Title: HELB (DNA helicase B), Homo sapiens

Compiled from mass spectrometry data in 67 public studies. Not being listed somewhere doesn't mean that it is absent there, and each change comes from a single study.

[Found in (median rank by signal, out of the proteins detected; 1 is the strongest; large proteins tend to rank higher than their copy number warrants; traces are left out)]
HEK293 Flp-In cells; no. 1000 of 8400 (1 study)
Merkel cell carcinoma xenograft tumor (Homo sapiens with Mus musculus); no. 2800 of 11000 (1 study)
lymphoma cell lines; no. 3700 of 9100 (1 study)
PANC-1 cells; no. 3300 of 7200 (2 studies, 3200 to 3400)
MM.1S cells; no. 3800 of 8300 (1 study)
embryoid bodies; no. 4200 of 9500 (1 study)
QBI-293 cells; no. 3600 of 7000 (1 study)
OCI-AML2 cells; no. 3300 of 5200 (2 studies, 2700 to 3900)
KBM-7 cells; no. 4000 of 7500 (1 study)
THP-1 cells; no. 3600 of 5900 (1 study)
Jurkat cells; no. 4200 of 7700 (1 study)
Panc 10.05 cells; no. 3700 of 5500 (1 study)
AML cells; no. 3800 of 5700 (1 study)
induced pluripotent stem cells; no. 4500 of 7800 (3 studies, 4500 to 4700)
HEK293T cells; no. 4500 of 7800 (9 studies, middle half 3800 to 5500)
A549 cells (Homo sapiens with Influenza A virus); no. 4900 of 8800 (2 studies, 4700 to 5100)
Flp-In T-REx 293 cells; no. 4800 of 8300 (1 study)
blastocyst; no. 4000 of 5800 (1 study)
HPAC cells; no. 4200 of 6100 (1 study)
NCI-H929 cells; no. 5100 of 8500 (1 study)
HEK293 cells; no. 5300 of 8700 (7 studies, 2300 to 6100)
T-REx-293 cells; no. 5400 of 8900 (1 study)
HCT116 cells; no. 5900 of 11000 (1 study)
LP-1 cells; no. 5200 of 8100 (1 study)
SW480 cells; no. 5300 of 8500 (2 studies, 5200 to 5400)
SEM cells; no. 5200 of 8100 (1 study)
melanoma cells; no. 5100 of 7400 (1 study)
OPM-2 cells; no. 5400 of 8100 (1 study)
SW620 cells; no. 5400 of 7900 (1 study)
JJN-3 cells; no. 5800 of 8400 (1 study)
U2OS cells; no. 5900 of 8700 (1 study)
colorectal tumor; no. 6400 of 10000 (1 study)
LS180 cells; no. 6800 of 11000 (1 study)
MDA-MB-468 cells; no. 6900 of 11000 (1 study)

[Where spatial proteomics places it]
cytosol; HEK293 cells

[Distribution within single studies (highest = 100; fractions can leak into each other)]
HCC1143 cells 100, SUM149PT cells 34, HCC38 cells 29, MCF7 cells 28, down to T47D cells 22
HCC1599 cells 100, BT-549 cells 94, MDA-MB-468 cells 85, HCC2157 cells 72, down to SUM185PE cells 53
TALL-104 cells 100, SEM cells 81, MOLT-16 cells 72, MOLT-17 cells 71, down to HPB-ALL cells 19

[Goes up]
EBV infection (2 days) vs uninfected, in primary B cells isolated from human peripheral blood and cultured: 2.4-fold (n=3)
EBV infection (4 days) vs uninfected, in primary B cells isolated from human peripheral blood and cultured: 3.7-fold (n=3)
EBV infection (7 days) vs uninfected, in primary B cells isolated from human peripheral blood and cultured: 3.8-fold (n=3)
EBV infection (14 days) vs uninfected, in primary B cells isolated from human peripheral blood and cultured: 3.9-fold (n=3)
EBV infection (28 days) vs uninfected, in primary B cells isolated from human peripheral blood and cultured: 3.3-fold (n=3)
IFNγ vs untreated, in human HAP1 wild-type cells: 1.6-fold (n=3)
IFN-γ (24 h) vs no IFN-γ, both with negative control siRNA, in human NCI-H1944 lung adenocarcinoma cells: 1.7-fold (n=3)
IFN-γ (48 h) vs no IFN-γ, both with negative control siRNA, in human NCI-H1944 lung adenocarcinoma cells: 1.4-fold (n=3)
IFN-γ (24 h) vs no IFN-γ, both with PTP4A1 siRNA, in human NCI-H1944 lung adenocarcinoma cells: 1.7-fold (n=3)
IFN-γ (48 h) vs no IFN-γ, both with PTP4A1 siRNA, in human NCI-H1944 lung adenocarcinoma cells: 1.4-fold (n=3)
Semliki Forest virus infection vs mock, in human THP-1 cells: 2.4-fold (n=4)
MVA infection with cytosine arabinoside (12 h) vs mock-infected (12 h), in PMA-differentiated human THP-1 macrophages: 1.4-fold (n=2)
heat-inactivated MVA (12 h) vs mock-infected (12 h), in PMA-differentiated human THP-1 macrophages: 1.8-fold (n=2)

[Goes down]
adrenocortical tumour vs normal adrenal tissue, in adrenal gland tissue from children: 3.3-fold (n=32)
embryoid body differentiation vs undifferentiated stem cells, in embryoid bodies differentiated from human H9 embryonic stem cells vs human H9 embryonic stem cells: 1.7-fold (n=3)
embryoid body differentiation vs undifferentiated stem cells, in embryoid bodies differentiated from human HS980 embryonic stem cells vs human HS980 embryonic stem cells: 1.7-fold (n=3)
CB039 (24 h) vs DMSO, in human HCT-116 colon cancer cells: 1.6-fold (n=4)
PHD2 and GSTP1 double knockout vs control, in human HT29 colorectal cancer cells: 1.6-fold (n=3)
DMAG-17 (3 days) vs untreated, in proliferative early-passage human IMR90 lung fibroblasts: 1.8-fold (n=3)
Ngn2-induced neurons (18 days) vs hiPSCs, in human hiPSC-derived Ngn2-induced neurons vs human hiPSCs: quantified only in hiPSC (n=2)
day 8 vs day 0 of neuronal differentiation, in H9 human embryonic stem cells differentiating into induced neurons by NGN2 induction: 1.4-fold (n=2)
day 10 vs day 0 of neuronal differentiation, in H9 human embryonic stem cells differentiating into induced neurons by NGN2 induction: 1.5-fold (n=2)
day 12 vs day 0 of neuronal differentiation, in H9 human embryonic stem cells differentiating into induced neurons by NGN2 induction: 1.5-fold (n=2)
day 7 of neuronal induction vs undifferentiated iPSCs, in human iPSC-derived cells carrying doxycycline-inducible NGN2, cultured feeder-free: quantified only in iPSC (n=3)
day 14 of neuronal induction vs undifferentiated iPSCs, in human iPSC-derived cells carrying doxycycline-inducible NGN2, cultured feeder-free: quantified only in iPSC (n=3)
day 60 vs day 5 of maturation, cTnC D65A mutant, in human iPSC-derived cardiomyocytes: quantified only in D65A day 5 (n=3)
day 17 of differentiation vs day 0, in human induced pluripotent stem cells differentiated into keratinocytes in culture: 2.4-fold (n=5)
reconditioning with whole blood vs decellularized, in tissue-engineered human veins: 1.8-fold (n=15)

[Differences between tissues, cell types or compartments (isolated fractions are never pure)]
nucleus vs cytosol, resting cells, in Homo sapiens CD4+ T cells: 2.4-fold lower (n=3)

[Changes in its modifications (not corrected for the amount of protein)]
S1048 phosphorylation (Q8NG08): cisplatin for 24 h vs untreated, V5-CT45 cells, in human OVCAR5 ovarian cancer cells: 2-fold higher (n=4)
S1058 phosphorylation (Q8NG08): 10% serum (10 min) vs untreated, in human cardiac myocytes (HCM) in culture: 3.2-fold lower (n=4)
S1058 phosphorylation (Q8NG08): 10% serum (10 min) vs untreated, in human HaCaT cells: 3.1-fold lower (n=4)
S1058 phosphorylation (Q8NG08): 4 days vs 0 min of differentiation, in human pluripotent stem cells differentiating into cerebral organoids: 1.6-fold lower (n=4)
S1058 phosphorylation (Q8NG08): 8 days vs 0 min of differentiation, in human pluripotent stem cells differentiating into cerebral organoids: 1.6-fold lower (n=4)
S967 phosphorylation (Q8NG08): MRTX1257 (24 h) vs DMSO, in human NCI-H358 lung cancer cells: 1.4-fold lower (n=4)
S967 phosphorylation (Q8NG08): 8 days vs 0 min of differentiation, in human pluripotent stem cells differentiating into cerebral organoids: 1.4-fold lower (n=4)